Bacteroides thetaiotaomicron BT_0776 – DUF362 domain-containing protein [Q8A9N9]

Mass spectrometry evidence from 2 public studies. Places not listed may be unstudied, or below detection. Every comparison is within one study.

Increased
- Bacteroides thetaiotaomicron VPI-5482 cultures in minimal medium; egg-white protein vs glucose as sole carbon source: 2.2-fold (n=3)
- Bacteroides thetaiotaomicron VPI-5482 cultures in minimal medium; mucin vs glucose as sole carbon source: 2.8-fold (n=3)
- Bacteroides thetaiotaomicron VPI-5482 cultures in minimal medium; soy protein vs glucose as sole carbon source: 2.9-fold (n=3)
- Bacteroides thetaiotaomicron VPI-5482 cultures in minimal medium; yeast protein vs glucose as sole carbon source: 3.5-fold (n=3)
- whole cells of Bacteroides thetaiotaomicron VPI-5482; rokA (glucokinase) deletion vs wild type: 2.2-fold (n=5)
- whole cells of Bacteroides thetaiotaomicron VPI-5482; ppGpp0 in rokA deletion vs rokA deletion alone: 2.1-fold (n=5)
- whole cells of Bacteroides thetaiotaomicron VPI-5482; rokA deletion in ppGpp0 background vs ppGpp0 alone: 2.5-fold (n=6)